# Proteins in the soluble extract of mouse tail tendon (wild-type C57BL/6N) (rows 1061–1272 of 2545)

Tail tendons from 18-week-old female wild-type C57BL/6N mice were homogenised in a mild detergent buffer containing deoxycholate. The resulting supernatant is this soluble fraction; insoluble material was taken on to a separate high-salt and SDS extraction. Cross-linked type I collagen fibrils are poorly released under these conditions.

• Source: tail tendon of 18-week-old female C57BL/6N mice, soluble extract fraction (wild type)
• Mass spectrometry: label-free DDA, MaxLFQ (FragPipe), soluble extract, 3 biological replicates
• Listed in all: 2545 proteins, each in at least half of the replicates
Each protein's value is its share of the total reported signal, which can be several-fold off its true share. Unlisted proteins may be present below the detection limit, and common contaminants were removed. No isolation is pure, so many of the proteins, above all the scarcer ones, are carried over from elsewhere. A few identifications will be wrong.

| Gene | Name | Abundance (ppm) | Usual location |
| --- | --- | --- | --- |
| Pcbp2 | Poly(rC)-binding protein 2 | 91 | nucleus and cytoplasm |
| Khsrp | Far upstream element-binding protein 2 | 91 | nucleus and cytoplasm |
| Afg3l2 | Mitochondrial inner membrane m-AAA protease component AFG3L2 | 90 | mitochondrion |
| Cd180 | CD180 antigen | 90 | cell membrane |
| Slc12a9 | Solute carrier family 12 member 9 | 90 | cell membrane and lysosome |
| Rala | Ras-related protein Ral-A | 90 | cell membrane and cleavage furrow |
| Uts2r | Urotensin-2 receptor | 90 | cell membrane |
| Lrrn4cl | LRRN4 C-terminal-like protein | 90 | membrane |
| Smtn | Smoothelin | 90 | cytoplasm and cytoskeleton |
| Ewsr1 | RNA-binding protein EWS | 90 | nucleus and cytoplasm |
| Ap1b1 | AP-1 complex subunit beta-1 | 90 | cytoplasmic vesicle and clathrin-coated vesicle membrane |
| Sucla2 | Succinate--CoA ligase [ADP-forming] subunit beta, mitochondrial | 90 | mitochondrion |
| Bag3 | BAG family molecular chaperone regulator 3 | 89 | nucleus and cytoplasm |
| Lrpap1 | Alpha-2-macroglobulin receptor-associated protein | 89 | rough endoplasmic reticulum lumen and endoplasmic reticulum |
| Pdcd6ip | Programmed cell death 6-interacting protein | 89 | cytoplasm and cytosol |
| Scfd1 | Sec1 family domain-containing protein 1 | 89 | cytoplasm and endoplasmic reticulum |
| Mtch1 | Mitochondrial carrier homolog 1 | 89 | mitochondrion |
| Xrn2 | 5'-3' exoribonuclease 2 | 89 | nucleus and nucleolus |
| Zmpste24 | CAAX prenyl protease 1 homolog | 89 | endoplasmic reticulum and nucleus |
| Rab21 | Ras-related protein Rab-21 | 89 | endoplasmic reticulum and Golgi |
| Ezr | Ezrin | 89 | apical cell membrane and cell projection |
| Srsf7 | Serine/arginine-rich splicing factor 7 | 88 | nucleus and cytoplasm |
| Tardbp | TAR DNA-binding protein 43 | 88 | nucleus and cytoplasm |
| Dhx15 | ATP-dependent RNA helicase DHX15 | 88 | nucleus and nucleolus |
| Ube2l3 | Ubiquitin-conjugating enzyme E2 L3 | 88 | nucleus and cytoplasm |
| Erh | Enhancer of rudimentary homolog | 88 | nucleus |
| Capn1 | Calpain-1 catalytic subunit | 88 | cytoplasm and cell membrane |
| Dad1 | Dolichyl-diphosphooligosaccharide--protein glycosyltransferase subunit DAD1 | 88 | endoplasmic reticulum |
| Kng1 | Kininogen-1 | 87 | secreted and extracellular space |
| Prrc1 | Protein PRRC1 | 87 | Golgi and cytoplasm |
| Kank2 | KN motif and ankyrin repeat domain-containing protein 2 | 87 | cytoplasm and mitochondrion |
| Agk | Acylglycerol kinase, mitochondrial | 87 | mitochondrion |
| Lmcd1 | LIM and cysteine-rich domains protein 1 | 87 | cytoplasm and nucleus |
| Ca3 | Carbonic anhydrase 3 | 87 | cytoplasm |
| Pla2g4a | Cytosolic phospholipase A2 | 87 | cytoplasm and Golgi |
| Cct7 | T-complex protein 1 subunit eta | 86 | cytoplasm |
| Map1lc3a | Microtubule-associated protein 1 light chain 3 alpha | 86 | endomembrane system and cytoplasmic vesicle |
| Slk | STE20-like serine/threonine-protein kinase | 86 | cytoplasm |
| Napa | Alpha-soluble NSF attachment protein | 86 | cell membrane |
| Ndufa2 | NADH dehydrogenase [ubiquinone] 1 alpha subcomplex subunit 2 | 86 | mitochondrion |
| Snx1 | Sorting nexin 1 | 86 |  |
| Exoc3 | Exocyst complex component 3 | 85 | cytoplasm and perinuclear region |
| Ndufa6 | NADH dehydrogenase [ubiquinone] 1 alpha subcomplex subunit 6 | 85 | mitochondrion |
| Vat1l | Synaptic vesicle membrane protein VAT-1 homolog-like | 85 |  |
| Deptor | DEP domain-containing mTOR-interacting protein | 85 | lysosome |
| Akap12 | A-kinase anchor protein 12 | 85 | cytoplasm and cytoskeleton |
| Fundc2 | FUN14 domain-containing protein 2 | 85 | mitochondrion and nucleus |
| Idh3b | Isocitrate dehydrogenase 3 (NAD+) beta | 84 |  |
| Mybpc1 | Myosin-binding protein C, slow-type | 84 |  |
| Cd34 | Hematopoietic progenitor cell antigen CD34 | 84 | membrane |
| Oxct1 | Succinyl-CoA:3-ketoacid coenzyme A transferase 1, mitochondrial | 84 | mitochondrion |
| Mylk | Myosin light chain kinase, smooth muscle | 84 | cytoplasm and cell projection |
| Drp2 | Dystrophin-related protein 2 | 84 | postsynaptic density and cell projection |
| Pld2 | Phospholipase D2 | 83 | cell membrane |
| Lin7c | Protein lin-7 homolog C | 83 | cell membrane and basolateral cell membrane |
| Ifitm2 | Interferon-induced transmembrane protein 2 | 83 | cell membrane and lysosome |
| Dpp4 | Dipeptidyl peptidase 4 | 83 | secreted and cell membrane |
| Rnase4 | Ribonuclease, RNase A family 4 | 83 |  |
| Mbnl1 | Muscleblind-like protein 1 | 83 | nucleus and cytoplasm |
| Eif2s1 | Eukaryotic translation initiation factor 2 subunit 1 | 83 | cytoplasm and stress granule |
| Blvrb | Flavin reductase (NADPH) | 83 | cytoplasm |
| Sgpl1 | Sphingosine-1-phosphate lyase 1 | 82 | endoplasmic reticulum |
| Lrrc57 | Leucine-rich repeat-containing protein 57 | 82 | membrane |
| Lman2 | Vesicular integral-membrane protein VIP36 | 82 | Golgi |
| Alg2 | Alpha-1,3/1,6-mannosyltransferase ALG2 | 82 | endoplasmic reticulum |
| Snap23 | Synaptosomal-associated protein 23 | 82 | cell membrane and synapse |
| Dpm1 | Dolichol-phosphate mannosyltransferase subunit 1 | 82 | endoplasmic reticulum |
| Cd82 | CD82 antigen | 81 | cell membrane and cytoplasmic vesicle |
| Acad9 | Complex I assembly factor ACAD9, mitochondrial | 81 | mitochondrion |
| Hspa4 | Heat shock protein 4 | 81 |  |
| Thop1 | Thimet oligopeptidase | 81 | cytoplasm |
| Podn | Podocan | 81 | secreted and extracellular space |
| Srprb | Signal recognition particle receptor subunit beta | 81 | endoplasmic reticulum |
| Vps13c | Intermembrane lipid transfer protein VPS13C | 81 | mitochondrion and lipid droplet |
| Arhgap1 | Rho GTPase-activating protein 1 | 81 | cytoplasm |
| Emilin2 | EMILIN-2 | 81 | secreted and extracellular space |
| Tmod3 | Tropomodulin-3 | 81 | cytoplasm and cytoskeleton |
| Appl1 | DCC-interacting protein 13-alpha | 80 | early endosome membrane and nucleus |
| Tpd52l2 | Tumor protein D54 | 80 |  |
| Nfix | Nuclear factor 1 X-type | 80 | nucleus |
| Plxnb2 | Plexin-B2 | 80 | cell membrane |
| Gosr2 | Golgi SNAP receptor complex member 2 | 80 | Golgi and endoplasmic reticulum |
| Dhrs7b | Dehydrogenase/reductase SDR family member 7B | 80 | endoplasmic reticulum |
| Dnaja1 | DnaJ homolog subfamily A member 1 | 80 | membrane and cytoplasm |
| Wdr82 | WD repeat-containing protein 82 | 80 | nucleus and chromosome |
| Hsd17b10 | 3-hydroxyacyl-CoA dehydrogenase type-2 | 80 |  |
| Ctbp1 | C-terminal-binding protein 1 | 80 | cytoplasm and nucleus |
| Pck2 | Phosphoenolpyruvate carboxykinase [GTP], mitochondrial | 80 | mitochondrion |
| Psmc3 | 26S proteasome regulatory subunit 6A | 80 | cytoplasm and nucleus |
| Atp5mg | ATP synthase F(0) complex subunit g, mitochondrial | 80 | mitochondrion |
| Snx9 | Sorting nexin-9 | 79 | cytoplasmic vesicle membrane and cell membrane |
| Cybb | NADPH oxidase 2 | 79 | cell membrane |
| Bub3 | Mitotic checkpoint protein BUB3 | 79 | nucleus and chromosome |
| Colec12 | Collectin-12 | 79 | membrane |
| Crtap | Cartilage-associated protein | 79 | secreted and extracellular space |
| Uqcrq | Cytochrome b-c1 complex subunit 8 | 79 | mitochondrion |
| Suclg2 | Succinate--CoA ligase [GDP-forming] subunit beta, mitochondrial | 79 | mitochondrion |
| Acly | ATP-citrate synthase | 78 | cytoplasm and cytosol |
| Eif3l | Eukaryotic translation initiation factor 3 subunit L | 78 | cytoplasm |
| Hmox2 | Heme oxygenase 2 | 78 | microsome membrane and endoplasmic reticulum |
| Apoo | MICOS complex subunit Mic26 | 78 | mitochondrion and endoplasmic reticulum |
| Cct8 | T-complex protein 1 subunit theta | 78 | cytoplasm and cytoskeleton |
| Cnn3 | Calponin-3 | 78 |  |
| Cyfip1 | Cytoplasmic FMR1-interacting protein 1 | 78 | cytoplasm and perinuclear region |
| Myo1e | Unconventional myosin-Ie | 77 | cytoplasm and cell junction |
| Gpc1 | Glypican-1 | 77 | cell membrane and endosome |
| Clic1 | Chloride intracellular channel protein 1 | 77 | nucleus and cytoplasm |
| Nsf | Vesicle-fusing ATPase | 77 | cytoplasm |
| Usp5 | Ubiquitin carboxyl-terminal hydrolase 5 | 77 | cytoplasm and stress granule |
| Psmc6 | 26S proteasome regulatory subunit 10B | 77 | cytoplasm and nucleus |
| Cfd | Complement factor D | 77 | secreted |
| Smc1a | Structural maintenance of chromosomes protein 1A | 76 | nucleus and chromosome |
| Psap | Prosaposin | 76 | secreted and lysosome |
| Erc1 | ELKS/Rab6-interacting/CAST family member 1 | 76 | cytoplasm and cytoskeleton |
| F2 | Prothrombin | 76 |  |
| Lemd2 | LEM domain-containing protein 2 | 76 | nucleus and cytoplasm |
| Serbp1 | SERPINE1 mRNA-binding protein 1 | 76 | cytoplasm and nucleus |
| Cpne3 | Copine-3 | 76 | nucleus and cytoplasm |
| Sytl4 | Synaptotagmin-like protein 4 | 76 | membrane and cytoplasmic vesicle |
| Fxr1 | RNA-binding protein FXR1 | 76 | cytoplasm and cytoplasmic ribonucleoprotein granule |
| Lonp1 | Lon protease homolog, mitochondrial | 76 | mitochondrion |
| Marcks | Myristoylated alanine-rich C-kinase substrate | 76 | cell membrane and cytoplasm |
| Srl | Sarcalumenin | 75 | sarcoplasmic reticulum lumen and sarcoplasmic reticulum membrane |
| Cmpk1 | UMP-CMP kinase | 75 | nucleus and cytoplasm |
| Hapln1 | Hyaluronan and proteoglycan link protein 1 | 75 | secreted and extracellular space |
| Itga11 | Integrin alpha-11 | 75 | membrane |
| Prnp | Major prion protein | 75 | cell membrane and Golgi |
| Plod1 | Procollagen-lysine,2-oxoglutarate 5-dioxygenase 1 | 75 | rough endoplasmic reticulum membrane |
| Fh | Fumarate hydratase, mitochondrial | 75 | mitochondrion and cytoplasm |
| Cct5 | T-complex protein 1 subunit epsilon | 75 | cytoplasm and cytoskeleton |
| Eps15 | Epidermal growth factor receptor substrate 15 | 74 | cytoplasm and cell membrane |
| Map2 | Microtubule-associated protein 2 | 74 | cytoplasm and cytoskeleton |
| Acaa1a | 3-ketoacyl-CoA thiolase A, peroxisomal | 74 | peroxisome |
| Col6a5 | Collagen alpha-5(VI) chain | 74 | secreted and extracellular space |
| Skp1 | S-phase kinase-associated protein 1 | 74 |  |
| Psmd6 | 26S proteasome non-ATPase regulatory subunit 6 | 74 |  |
| Snrpe | Small nuclear ribonucleoprotein E | 74 | cytoplasm and cytosol |
| Itm2b | Integral membrane protein 2B | 74 | Golgi and cell membrane |
| Srpra | Signal recognition particle receptor subunit alpha | 73 | endoplasmic reticulum |
| Numa1 | Nuclear mitotic apparatus protein 1 | 73 | nucleus and nucleoplasm |
| C1qc | Complement C1q subcomponent subunit C | 73 | secreted and cell surface |
| Inf2 | Inverted formin-2 | 73 | cytoplasm and perinuclear region |
| Sec63 | Translocation protein SEC63 homolog | 73 | endoplasmic reticulum |
| Psmb7 | Proteasome subunit beta type-7 | 73 | cytoplasm and nucleus |
| Vwa1 | von Willebrand factor A domain-containing protein 1 | 73 | secreted and extracellular space |
| Pcyt1a | Choline-phosphate cytidylyltransferase A | 73 | cytoplasm and cytosol |
| Ilf2 | Interleukin enhancer-binding factor 2 | 73 | nucleus and nucleolus |
| Plin3 | Perilipin-3 | 72 | lipid droplet and endosome membrane |
| Mxra8 | Matrix remodeling-associated protein 8 | 72 | cell membrane and cell junction |
| P3h1 | Prolyl 3-hydroxylase 1 | 72 | endoplasmic reticulum and secreted |
| Ndufb10 | NADH dehydrogenase [ubiquinone] 1 beta subcomplex subunit 10 | 72 | mitochondrion |
| Stx7 | Syntaxin-7 | 72 | early endosome membrane |
| Tm9sf4 | Transmembrane 9 superfamily member 4 | 72 | membrane and Golgi |
| Stoml2 | Stomatin-like protein 2, mitochondrial | 72 | cell membrane and mitochondrion |
| Xpnpep1 | Xaa-Pro aminopeptidase 1 | 72 | cytoplasm and cytosol |
| Srsf10 | Serine/arginine-rich splicing factor 10 | 72 | nucleus |
| Pals2 | Protein PALS2 | 72 | membrane |
| Pc | Pyruvate carboxylase, mitochondrial | 71 | mitochondrion |
| Pfkp | ATP-dependent 6-phosphofructokinase, platelet type | 71 | cytoplasm |
| Ndufs5 | NADH dehydrogenase [ubiquinone] iron-sulfur protein 5 | 71 | mitochondrion |
| Eif6 | Eukaryotic translation initiation factor 6 | 71 | cytoplasm and nucleus |
| Col16a1 | Collagen alpha-1(XVI) chain | 71 | secreted and extracellular space |
| Cbr1 | Carbonyl reductase [NADPH] 1 | 71 | cytoplasm |
| Prmt1 | Protein arginine N-methyltransferase 1 | 71 | nucleus and nucleoplasm |
| Col17a1 | Collagen alpha-1(XVII) chain | 71 | cell junction and hemidesmosome |
| Timm50 | Mitochondrial import inner membrane translocase subunit TIM50 | 71 | mitochondrion |
| Marveld1 | MARVEL domain-containing protein 1 | 71 | cell membrane and nucleus |
| Eif3e | Eukaryotic translation initiation factor 3 subunit E | 71 | cytoplasm and nucleus |
| Tnni2 | Troponin I, fast skeletal muscle | 70 |  |
| Acadsb | Short/branched chain specific acyl-CoA dehydrogenase, mitochondrial | 70 | mitochondrion |
| Hnrnpdl | Heterogeneous nuclear ribonucleoprotein D-like | 70 | nucleus and cytoplasm |
| Mme | Neprilysin | 70 | cell membrane |
| Rbbp4 | Histone-binding protein RBBP4 | 70 | nucleus and chromosome |
| Abhd12 | Lysophosphatidylserine lipase ABHD12 | 70 | endoplasmic reticulum and mitochondrion |
| Ppp2r5a | Serine/threonine-protein phosphatase 2A 56 kDa regulatory subunit alpha isoform | 69 | cytoplasm and nucleus |
| P3h2 | Prolyl 3-hydroxylase 2 | 69 | endoplasmic reticulum and sarcoplasmic reticulum |
| Smc3 | Structural maintenance of chromosomes protein 3 | 69 | nucleus and chromosome |
| Golga2 | Golgin subfamily A member 2 | 69 | Golgi and endoplasmic reticulum |
| Cops2 | COP9 signalosome complex subunit 2 | 69 | cytoplasm and nucleus |
| Cpt1a | Carnitine O-palmitoyltransferase 1, liver isoform | 69 | mitochondrion |
| St13 | Hsc70-interacting protein | 69 | cytoplasm |
| Pf4 | Platelet factor 4 | 69 | secreted |
| Sec23ip | SEC23-interacting protein | 69 |  |
| Pgm1 | Phosphoglucomutase-1 | 68 | cytoplasm |
| G3bp2 | Ras GTPase-activating protein-binding protein 2 | 68 | cytoplasm and stress granule |
| Stt3b | Dolichyl-diphosphooligosaccharide--protein glycosyltransferase subunit STT3B | 68 | endoplasmic reticulum |
| Cadm3 | Cell adhesion molecule 3 | 68 | cell membrane and cell junction |
| P10404 | MLV-related proviral Env polyprotein | 68 | virion membrane and cell membrane |
| Rdx | Radixin | 68 | cell membrane and cytoplasm |
| Atp5f1e | ATP synthase F(1) complex subunit epsilon, mitochondrial | 68 | mitochondrion |
| Stx4 | Syntaxin-4 | 68 | cell membrane and cell projection |
| Micu2 | Calcium uptake protein 2, mitochondrial | 68 | mitochondrion |
| Khdrbs1 | KH domain-containing, RNA-binding, signal transduction-associated protein 1 | 67 | nucleus and cytoplasm |
| Enpep | Glutamyl aminopeptidase | 67 | cell membrane |
| Clpp | ATP-dependent Clp protease proteolytic subunit, mitochondrial | 67 | mitochondrion |
| Cfb | Complement factor B | 67 | secreted and cell surface |
| Apmap | Adipocyte plasma membrane-associated protein | 67 | membrane |
| Gda | Guanine deaminase | 67 |  |
| Shmt2 | Serine hydroxymethyltransferase, mitochondrial | 67 | mitochondrion and cytoplasm |
| Kctd12 | BTB/POZ domain-containing protein KCTD12 | 67 | presynaptic cell membrane and postsynaptic cell membrane |
| Fam3c | Protein FAM3C | 67 | secreted and cytoplasmic vesicle |
| Mbl1 | Mannose-binding protein A | 67 | secreted |
| Dhrs1 | Dehydrogenase/reductase SDR family member 1 | 67 | endoplasmic reticulum |
| Xpo1 | Exportin-1 | 67 | cytoplasm and nucleus |
| Lnpep | Leucyl-cystinyl aminopeptidase | 66 | cell membrane and endomembrane system |
| Map7d1 | MAP7 domain-containing protein 1 | 66 | cytoplasm and cytoskeleton |
| Asph | Aspartyl/asparaginyl beta-hydroxylase | 66 | endoplasmic reticulum and sarcoplasmic reticulum membrane |
| Rab5b | Ras-related protein Rab-5B | 66 | cell membrane and early endosome membrane |
| Rpl29 | Large ribosomal subunit protein eL29 | 66 | cytoplasm |
| Dnm2 | Dynamin-2 | 66 | cytoplasm and cytoskeleton |
| Pdp1 | [Pyruvate dehydrogenase [acetyl-transferring]]-phosphatase 1, mitochondrial | 66 | mitochondrion |
| Prkca | Protein kinase C, alpha | 66 |  |